Title: htra1b Serine protease HTRA1B, Danio rerio

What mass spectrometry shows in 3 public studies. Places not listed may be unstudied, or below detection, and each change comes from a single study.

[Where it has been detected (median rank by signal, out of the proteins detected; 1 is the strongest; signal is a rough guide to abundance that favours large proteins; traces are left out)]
PAC2 cells; rank 420 of 6400 (1 study)
larval trunk; rank 1100 of 6800 (1 study)
retina; rank 680 of 1300 (1 study)